== Protein content of human vestibular schwannoma from the internal auditory canal fundus [1-267 of 534] ==

Vestibular schwannoma is a benign tumour of Schwann cells of the vestibular nerve that grows from the internal auditory canal into the cerebellopontine angle. These samples were taken from the part of the tumour at the floor of the internal auditory canal (the fundus). Tissue pieces were digested directly with trypsin and analysed by label-free LC-MS/MS.

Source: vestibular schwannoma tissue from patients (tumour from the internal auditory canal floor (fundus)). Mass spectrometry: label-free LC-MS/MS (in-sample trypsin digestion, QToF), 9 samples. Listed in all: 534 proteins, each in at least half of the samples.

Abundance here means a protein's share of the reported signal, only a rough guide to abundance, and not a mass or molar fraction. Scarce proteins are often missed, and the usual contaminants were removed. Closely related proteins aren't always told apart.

1. HBB Hemoglobin subunit beta [P68871]: 70000 ppm
2. ANXA2 Annexin A2 [P07355]: 38000 ppm
3. VIM Vimentin [P08670]: 36000 ppm
4. H4C1 Histone H4 [P62805]: 31000 ppm
5. HBA1 Hemoglobin subunit alpha [P69905]: 30000 ppm
6. CRYAB Alpha-crystallin B chain [P02511]: 30000 ppm
7. MPZ Myelin protein P0 [P25189]: 25000 ppm
8. FGG Fibrinogen gamma chain [P02679]: 15000 ppm
9. FGA Fibrinogen alpha chain [P02671]: 14000 ppm
10. FGB Fibrinogen beta chain [P02675]: 13000 ppm
11. S100A10 Protein S100-A10 [P60903]: 12000 ppm
12. COL28A1 Collagen alpha-1(XXVIII) chain [Q2UY09]: 10000 ppm
13. HSPG2 Basement membrane-specific heparan sulfate proteoglycan core protein [P98160]: 10000 ppm
14. ANXA1 Annexin A1 [P04083]: 9500 ppm
15. LGALS1 Galectin-1 [P09382]: 9300 ppm
16. ALDH1A1 Aldehyde dehydrogenase 1A1 [P00352]: 8900 ppm
17. ANXA5 Annexin A5 [P08758]: 8500 ppm
18. APOA1 Apolipoprotein A-I [P02647]: 8400 ppm
19. AHNAK Neuroblast differentiation-associated protein AHNAK [Q09666]: 8400 ppm
20. GAPDH Glyceraldehyde-3-phosphate dehydrogenase [P04406]: 8400 ppm
21. AEBP1 Adipocyte enhancer-binding protein 1 [Q8IUX7]: 8300 ppm
22. GSTP1 Glutathione S-transferase P [P09211]: 7800 ppm
23. S100B Protein S100-B [P04271]: 7600 ppm
24. COL14A1 Collagen alpha-1(XIV) chain [Q05707]: 7500 ppm
25. COL6A3 Collagen alpha-3(VI) chain [P12111]: 7300 ppm
26. HSPB1 Heat shock protein beta-1 [P04792]: 6400 ppm
27. LAMB2 Laminin subunit beta-2 [P55268]: 5500 ppm
28. NID2 Nidogen-2 [Q14112]: 5300 ppm
29. H2AZ2/H2AZ1 Histone H2A.V [Q71UI9]: 5300 ppm
30. EEF1A1P5/EEF1A1 Putative elongation factor 1-alpha-like 3 [Q5VTE0]: 5200 ppm
31. LAMB1 Laminin subunit beta-1 [P07942]: 5100 ppm
32. PFN1 Profilin-1 [P07737]: 5000 ppm
33. ALB Albumin [P02768]: 5000 ppm
34. IGHG1 Immunoglobulin heavy constant gamma 1 [P01857]: 4600 ppm, found in 8 of 9
35. TUBB Tubulin beta chain [P07437]: 4600 ppm
36. COL6A1 Collagen alpha-1(VI) chain [P12109]: 4500 ppm
37. PRX Periaxin [Q9BXM0]: 4400 ppm
38. PGK1 Phosphoglycerate kinase 1 [P00558]: 4300 ppm
39. LUM Lumican [P51884]: 4200 ppm
40. UBC/RPS27A Polyubiquitin-C [P0CG48]: 4100 ppm
41. CLTC Clathrin heavy chain 1 [Q00610]: 4100 ppm
42. VWA1 von Willebrand factor A domain-containing protein 1 [Q6PCB0]: 4100 ppm
43. XP_005253288.1 CD44 antigen isoform X1: 4100 ppm, found in 7 of 9
44. ENO1 Alpha-enolase [P06733]: 4000 ppm
45. LAMA2 Laminin subunit alpha-2 [P24043]: 3900 ppm
46. TF Serotransferrin [P02787]: 3700 ppm
47. ATP5F1B ATP synthase F(1) complex subunit beta, mitochondrial [P06576]: 3700 ppm
48. YWHAZ 14-3-3 protein zeta/delta [P63104]: 3700 ppm
49. HSPA1B/HSPA1A Heat shock 70 kDa protein 1B [P0DMV9]: 3600 ppm
50. HSPA8 Heat shock cognate 71 kDa protein [P11142]: 3600 ppm
51. TLN1 Talin-1 [Q9Y490]: 3500 ppm
52. DPYSL2 Dihydropyrimidinase-related protein 2 [Q16555]: 3500 ppm
53. PPIA Peptidyl-prolyl cis-trans isomerase A [P62937]: 3400 ppm
54. PKM Pyruvate kinase PKM [P14618]: 3300 ppm
55. COL6A2 Collagen alpha-2(VI) chain [P12110]: 3300 ppm
56. PRDX2 Peroxiredoxin-2 [P32119]: 3200 ppm
57. AKR1A1 Aldo-keto reductase family 1 member A1 [P14550]: 3200 ppm
58. LAMA4 Laminin subunit alpha-4 [Q16363]: 3200 ppm
59. CFL1 Cofilin-1 [P23528]: 3100 ppm
60. PRDX6 Peroxiredoxin-6 [P30041]: 3000 ppm
61. SAMHD1 Deoxynucleoside triphosphate triphosphohydrolase SAMHD1 [Q9Y3Z3]: 3000 ppm
62. FN1 Fibronectin [P02751]: 2900 ppm
63. SPTBN1 Spectrin beta chain, non-erythrocytic 1 [Q01082]: 2900 ppm
64. CANX Calnexin [P27824]: 2900 ppm
65. S100A11 Protein S100-A11 [P31949]: 2800 ppm
66. CNP 2',3'-cyclic-nucleotide 3'-phosphodiesterase [P09543]: 2800 ppm
67. H1-0 Histone H1.0 [P07305]: 2800 ppm, found in 7 of 9
68. TGFBI Transforming growth factor-beta-induced protein ig-h3 [Q15582]: 2800 ppm
69. LAMC1 Laminin subunit gamma-1 [P11047]: 2800 ppm
70. H2BC21/H2BC3/H2BC17/… Histone H2B type 2-E [Q16778]: 2800 ppm, found in 6 of 9
71. CAP1 Adenylyl cyclase-associated protein 1 [Q01518]: 2800 ppm
72. CTSD Cathepsin D [P07339]: 2700 ppm
73. TAGLN2 Transgelin-2 [P37802]: 2600 ppm
74. LDHB L-lactate dehydrogenase B chain [P07195]: 2600 ppm
75. C3 Complement C3 [P01024]: 2600 ppm
76. ALDH3A2 Aldehyde dehydrogenase family 3 member A2 [P51648]: 2600 ppm, found in 7 of 9
77. ALDOA Fructose-bisphosphate aldolase A [P04075]: 2500 ppm
78. PRELP Prolargin [P51888]: 2500 ppm
79. PLEC Plectin [Q15149]: 2500 ppm
80. THBS1 Thrombospondin-1 [P07996]: 2500 ppm
81. CA1 Carbonic anhydrase 1 [P00915]: 2500 ppm
82. PTX3 Pentraxin-related protein PTX3 [P26022]: 2500 ppm, found in 8 of 9
83. UCHL1 Ubiquitin carboxyl-terminal hydrolase isozyme L1 [P09936]: 2400 ppm
84. VCL Vinculin [P18206]: 2400 ppm
85. LGALS3 Galectin-3 [P17931]: 2400 ppm
86. ITIH2 Inter-alpha-trypsin inhibitor heavy chain H2 [P19823]: 2300 ppm
87. ATP5F1A ATP synthase F(1) complex subunit alpha, mitochondrial [P25705]: 2300 ppm
88. COL15A1 Collagen alpha-1(XV) chain [P39059]: 2300 ppm
89. MYL6 Myosin light polypeptide 6 [P60660]: 2300 ppm
90. ITIH1 Inter-alpha-trypsin inhibitor heavy chain H1 [P19827]: 2200 ppm
91. PEBP1 Phosphatidylethanolamine-binding protein 1 [P30086]: 2200 ppm
92. HSP90B1 Endoplasmin [P14625]: 2200 ppm
93. OGN Mimecan [P20774]: 2200 ppm
94. MCAM Cell surface glycoprotein MUC18 [P43121]: 2200 ppm
95. SEPTIN7 Septin-7 [Q16181]: 2200 ppm
96. COL18A1 Collagen alpha-1(XVIII) chain [P39060]: 2100 ppm
97. FLNA Filamin-A [P21333]: 2100 ppm
98. SEPTIN2 Septin-2 [Q15019]: 2100 ppm
99. TMSB4X Thymosin beta-4 [P62328]: 2000 ppm
100. NID1 Nidogen-1 [P14543]: 2000 ppm
101. LDHA L-lactate dehydrogenase A chain [P00338]: 2000 ppm
102. AHSG Alpha-2-HS-glycoprotein [P02765]: 1900 ppm, found in 8 of 9
103. CNN3 Calponin-3 [Q15417]: 1900 ppm
104. PPIB Peptidyl-prolyl cis-trans isomerase B [P23284]: 1900 ppm
105. GATM Glycine amidinotransferase, mitochondrial [P50440]: 1900 ppm
106. PGAM1 Phosphoglycerate mutase 1 [P18669]: 1900 ppm
107. ADH1B/ADH1A All-trans-retinol dehydrogenase [NAD(+)] ADH1B [P00325]: 1900 ppm
108. VAT1 Synaptic vesicle membrane protein VAT-1 homolog [Q99536]: 1900 ppm
109. LAMA5 Laminin subunit alpha-5 [O15230]: 1900 ppm
110. H2BC5/H2BC12L/H2BC4/… Histone H2B type 1-D [P58876]: 1900 ppm, found in 6 of 9
111. H2AC11/H2AC18/H2AC7 Histone H2A type 1 [P0C0S8]: 1900 ppm, found in 6 of 9
112. TALDO1 Transaldolase [P37837]: 1800 ppm
113. TPM4 Tropomyosin alpha-4 chain [P67936]: 1800 ppm
114. CALM2/CALM1/CALM3 Calmodulin-2 [P0DP24]: 1800 ppm
115. CSE1L Exportin-2 [P55060]: 1800 ppm, found in 6 of 9
116. SNCA Alpha-synuclein [P37840]: 1800 ppm
117. HSPA5 Endoplasmic reticulum chaperone BiP [P11021]: 1800 ppm
118. MYH9 Myosin-9 [P35579]: 1800 ppm
119. HMGB1 High mobility group protein B1 [P09429]: 1700 ppm
120. CBR1 Carbonyl reductase [NADPH] 1 [P16152]: 1700 ppm
121. HNRNPK Heterogeneous nuclear ribonucleoprotein K [P61978]: 1700 ppm
122. HSPA12A Heat shock 70 kDa protein 12A [O43301]: 1700 ppm
123. ITGB4 Integrin beta-4 [P16144]: 1700 ppm
124. IGKC Immunoglobulin kappa constant [P01834]: 1700 ppm
125. PMP2 Myelin P2 protein [P02689]: 1700 ppm, found in 8 of 9
126. HPX Hemopexin [P02790]: 1600 ppm
127. RPN1 Dolichyl-diphosphooligosaccharide--protein glycosyltransferase subunit 1 [P04843]: 1600 ppm
128. DAG1 Dystroglycan 1 [Q14118]: 1600 ppm
129. NME2 Nucleoside diphosphate kinase B [P22392]: 1600 ppm
130. GANAB Neutral alpha-glucosidase AB [Q14697]: 1600 ppm
131. MACROH2A1 Core histone macro-H2A.1 [O75367]: 1600 ppm
132. HSP90AA1 Heat shock protein HSP 90-alpha [P07900]: 1600 ppm
133. ADH5 Alcohol dehydrogenase class-3 [P11766]: 1500 ppm, found in 6 of 9
134. GPI Glucose-6-phosphate isomerase [P06744]: 1500 ppm
135. ACTN4 Alpha-actinin-4 [O43707]: 1500 ppm
136. MDH1 Malate dehydrogenase, cytoplasmic [P40925]: 1500 ppm
137. PRDX1 Peroxiredoxin-1 [Q06830]: 1500 ppm
138. ANXA6 Annexin A6 [P08133]: 1400 ppm
139. IGHG2 Immunoglobulin heavy constant gamma 2 [P01859]: 1400 ppm, found in 8 of 9
140. WARS1 Tryptophan--tRNA ligase, cytoplasmic [P23381]: 1400 ppm
141. TUBB6 Tubulin beta-6 chain [Q9BUF5]: 1400 ppm
142. HSPD1 60 kDa heat shock protein, mitochondrial [P10809]: 1400 ppm
143. HNRNPC Heterogeneous nuclear ribonucleoproteins C1/C2 [P07910]: 1400 ppm
144. PTBP1 Polypyrimidine tract-binding protein 1 [P26599]: 1300 ppm
145. TPM3 Tropomyosin alpha-3 chain [P06753]: 1300 ppm, found in 8 of 9
146. UBA1 Ubiquitin-like modifier-activating enzyme 1 [P22314]: 1300 ppm
147. GDI2 Rab GDP dissociation inhibitor beta [P50395]: 1300 ppm
148. MATN2 Matrilin-2 [O00339]: 1300 ppm
149. HSP90AB1 Heat shock protein HSP 90-beta [P08238]: 1300 ppm
150. MDH2 Malate dehydrogenase, mitochondrial [P40926]: 1300 ppm
151. A2M Alpha-2-macroglobulin [P01023]: 1300 ppm
152. KCTD12 BTB/POZ domain-containing protein KCTD12 [Q96CX2]: 1300 ppm
153. VCP Transitional endoplasmic reticulum ATPase [P55072]: 1300 ppm
154. NDRG1 Protein NDRG1 [Q92597]: 1200 ppm
155. CAT Catalase [P04040]: 1200 ppm, found in 8 of 9
156. MLIP Muscular LMNA-interacting protein [Q5VWP3]: 1200 ppm, found in 7 of 9
157. MAP1B Microtubule-associated protein 1B [P46821]: 1200 ppm
158. SEPTIN9 Septin-9 [Q9UHD8]: 1200 ppm, found in 8 of 9
159. ITGA6 Integrin alpha-6 [P23229]: 1200 ppm
160. L1CAM Neural cell adhesion molecule L1 [P32004]: 1200 ppm, found in 8 of 9
161. PDIA3 Protein disulfide-isomerase A3 [P30101]: 1200 ppm
162. PARK7 Parkinson disease protein 7 [Q99497]: 1200 ppm
163. THBS2 Thrombospondin-2 [P35442]: 1200 ppm, found in 8 of 9
164. HADHB Trifunctional enzyme subunit beta, mitochondrial [P55084]: 1200 ppm
165. ADD1 Alpha-adducin [P35611]: 1100 ppm
166. HP1BP3 Heterochromatin protein 1-binding protein 3 [Q5SSJ5]: 1100 ppm, found in 8 of 9
167. VDAC1 Non-selective voltage-gated ion channel VDAC1 [P21796]: 1100 ppm
168. DYNC1H1 Cytoplasmic dynein 1 heavy chain 1 [Q14204]: 1100 ppm
169. F13A1 Coagulation factor XIII A chain [P00488]: 1100 ppm, found in 8 of 9
170. GNAI2 Guanine nucleotide-binding protein G(i) subunit alpha-2 [P04899]: 1100 ppm
171. ATP5PO ATP synthase peripheral stalk subunit OSCP, mitochondrial [P48047]: 1100 ppm
172. SCCPDH Saccharopine dehydrogenase-like oxidoreductase [Q8NBX0]: 1100 ppm, found in 8 of 9
173. DBI Acyl-CoA-binding protein [P07108]: 1100 ppm, found in 8 of 9
174. PRDX3 Thioredoxin-dependent peroxide reductase, mitochondrial [P30048]: 1100 ppm
175. ANXA3 Annexin A3 [P12429]: 1100 ppm, found in 8 of 9
176. MYO1C Unconventional myosin-Ic [O00159]: 1100 ppm
177. HSPE1 10 kDa heat shock protein, mitochondrial [P61604]: 1100 ppm
178. BGN Biglycan [P21810]: 1100 ppm, found in 8 of 9
179. ABCA8 ABC-type organic anion transporter ABCA8 [O94911]: 1100 ppm
180. ACTC1/ACTA1 Actin, alpha cardiac muscle 1 [P68032]: 1100 ppm, found in 5 of 9
181. HADHA Trifunctional enzyme subunit alpha, mitochondrial [P40939]: 1100 ppm
182. HRG Histidine-rich glycoprotein [P04196]: 1100 ppm, found in 7 of 9
183. PDIA6 Protein disulfide-isomerase A6 [Q15084]: 1100 ppm
184. VDAC2 Non-selective voltage-gated ion channel VDAC2 [P45880]: 1100 ppm
185. P4HB Protein disulfide-isomerase [P07237]: 1100 ppm
186. DMD Dystrophin [P11532]: 1100 ppm
187. COL4A2 Collagen alpha-2(IV) chain [P08572]: 1100 ppm
188. NEFM Neurofilament medium polypeptide [P07197]: 1100 ppm, found in 8 of 9
189. PPP2R1A Serine/threonine-protein phosphatase 2A 65 kDa regulatory subunit A alpha isoform [P30153]: 1100 ppm
190. EEF2 Elongation factor 2 [P13639]: 1100 ppm, found in 8 of 9
191. CSTB Cystatin-B [P04080]: 1100 ppm, found in 8 of 9
192. CP Ceruloplasmin [P00450]: 1100 ppm, found in 8 of 9
193. ACAT1 Acetyl-CoA acetyltransferase, mitochondrial [P24752]: 1100 ppm
194. CSRP1 Cysteine and glycine-rich protein 1 [P21291]: 1000 ppm, found in 8 of 9
195. TPP1 Tripeptidyl-peptidase 1 [O14773]: 1000 ppm
196. RPLP2 Large ribosomal subunit protein P2 [P05387]: 1000 ppm, found in 8 of 9
197. HNRNPU Heterogeneous nuclear ribonucleoprotein U [Q00839]: 1000 ppm
198. VTN Vitronectin [P04004]: 1000 ppm, found in 7 of 9
199. RPL21 Large ribosomal subunit protein eL21 [P46778]: 1000 ppm, found in 7 of 9
200. SERPINH1 Serpin H1 [P50454]: 1000 ppm, found in 8 of 9
201. NCAM1 Neural cell adhesion molecule 1 [P13591]: 1000 ppm
202. ILK Scaffold protein ILK [Q13418]: 1000 ppm, found in 8 of 9
203. DDAH1 N(G),N(G)-dimethylarginine dimethylaminohydrolase 1 [O94760]: 1000 ppm
204. TCP1 T-complex protein 1 subunit alpha [P17987]: 1000 ppm, found in 8 of 9
205. YWHAE 14-3-3 protein epsilon [P62258]: 1000 ppm
206. CYB5R3 NADH-cytochrome b5 reductase 3 [P00387]: 990 ppm
207. WDR1 WD repeat-containing protein 1 [O75083]: 990 ppm
208. GDI1 Rab GDP dissociation inhibitor alpha [P31150]: 980 ppm
209. ARF1/ARF3 ADP-ribosylation factor 1 [P84077]: 980 ppm
210. TXN Thioredoxin [P10599]: 970 ppm, found in 5 of 9
211. FLNB Filamin-B [O75369]: 960 ppm
212. CALR Calreticulin [P27797]: 960 ppm
213. PHB1 Prohibitin 1 [P35232]: 950 ppm
214. RPLP0 Large ribosomal subunit protein uL10 [P05388]: 950 ppm
215. TMOD2 Tropomodulin-2 [Q9NZR1]: 940 ppm
216. SLC4A1 Band 3 anion transport protein [P02730]: 940 ppm, found in 8 of 9
217. SEPTIN10 Septin-10 [Q9P0V9]: 930 ppm
218. PHB2 Prohibitin-2 [Q99623]: 930 ppm
219. RPS18 Small ribosomal subunit protein uS13 [P62269]: 920 ppm
220. AKR1B1 Aldo-keto reductase family 1 member B1 [P15121]: 910 ppm
221. AKAP12 A-kinase anchor protein 12 [Q02952]: 910 ppm
222. LMNB2 Lamin-B2 [Q03252]: 910 ppm
223. KPNB1 Importin subunit beta-1 [Q14974]: 910 ppm
224. INF2 Inverted formin-2 [Q27J81]: 900 ppm
225. PSME1 Proteasome activator complex subunit 1 [Q06323]: 890 ppm
226. GNAS Guanine nucleotide-binding protein G(s) subunit alpha isoforms short [P63092]: 880 ppm
227. CNDP2 Cytosolic non-specific dipeptidase [Q96KP4]: 880 ppm
228. ADD3 Gamma-adducin [Q9UEY8]: 870 ppm
229. CLIC4 Chloride intracellular channel protein 4 [Q9Y696]: 870 ppm, found in 8 of 9
230. CCT3 T-complex protein 1 subunit gamma [P49368]: 870 ppm
231. RPL6 Large ribosomal subunit protein eL6 [Q02878]: 870 ppm, found in 8 of 9
232. AGRN Agrin [O00468]: 860 ppm
233. RPL3 Large ribosomal subunit protein uL3 [P39023]: 850 ppm, found in 7 of 9
234. CADM4 Cell adhesion molecule 4 [Q8NFZ8]: 850 ppm
235. CTNNA1 Catenin alpha-1 [P35221]: 840 ppm, found in 7 of 9
236. HNRNPA2B1 Heterogeneous nuclear ribonucleoproteins A2/B1 [P22626]: 840 ppm
237. EIF5A Eukaryotic translation initiation factor 5A-1 [P63241]: 830 ppm
238. COL4A1 Collagen alpha-1(IV) chain [P02462]: 830 ppm, found in 7 of 9
239. RAB7A Ras-related protein Rab-7a [P51149]: 830 ppm
240. PRDX5 Peroxiredoxin-5, mitochondrial [P30044]: 820 ppm
241. RPL38 Large ribosomal subunit protein eL38 [P63173]: 820 ppm, found in 6 of 9
242. PFKL ATP-dependent 6-phosphofructokinase, liver type [P17858]: 820 ppm
243. PEA15 Astrocytic phosphoprotein PEA-15 [Q15121]: 810 ppm
244. NUTF2 Nuclear transport factor 2 [P61970]: 810 ppm, found in 7 of 9
245. COL1A1 Collagen alpha-1(I) chain [P02452]: 800 ppm
246. NDRG2 Protein NDRG2 [Q9UN36]: 800 ppm
247. H1-5 Histone H1.5 [P16401]: 800 ppm
248. TPI1 Triosephosphate isomerase [P60174]: 780 ppm
249. NEFL Neurofilament light polypeptide [P07196]: 770 ppm, found in 8 of 9
250. EIF4A1 Eukaryotic initiation factor 4A-I [P60842]: 770 ppm, found in 7 of 9
251. SERPING1 Plasma protease C1 inhibitor [P05155]: 760 ppm, found in 8 of 9
252. BLVRB Flavin reductase (NADPH) [P30043]: 760 ppm
253. GPX1 Glutathione peroxidase 1 [P07203]: 750 ppm, found in 7 of 9
254. SERPINA3 Alpha-1-antichymotrypsin [P01011]: 750 ppm
255. CCT2 T-complex protein 1 subunit beta [P78371]: 750 ppm, found in 7 of 9
256. RPS13 Small ribosomal subunit protein uS15 [P62277]: 750 ppm
257. PHPT1 14 kDa phosphohistidine phosphatase [Q9NRX4]: 740 ppm, found in 8 of 9
258. CS Citrate synthase, mitochondrial [O75390]: 740 ppm
259. AK1 Adenylate kinase isoenzyme 1 [P00568]: 730 ppm, found in 8 of 9
260. HLA-DRA HLA class II histocompatibility antigen, DR alpha chain [P01903]: 730 ppm, found in 5 of 9
261. SCN7A Sodium channel protein type 7 subunit alpha [Q01118]: 730 ppm
262. TLN2 Talin-2 [Q9Y4G6]: 720 ppm
263. IGHA1 Immunoglobulin heavy constant alpha 1 [P01876]: 720 ppm, found in 6 of 9
264. RAD23B UV excision repair protein RAD23 homolog B [P54727]: 720 ppm, found in 7 of 9
265. YWHAB 14-3-3 protein beta/alpha [P31946]: 720 ppm
266. HNRNPD Heterogeneous nuclear ribonucleoprotein D0 [Q14103]: 710 ppm
267. ANK3 Ankyrin-3 [Q12955]: 710 ppm, found in 8 of 9

The Schwann cell marker S100B, alpha-crystallin B and basement membrane components (laminin beta-1, beta-2 and alpha-2, nidogen-2 and perlecan) fit a tumour of Schwann cell origin. Myelin protein P0 is still prominent, while periaxin ranks much lower. Hemoglobin, fibrinogen chains and albumin indicate blood within the tissue.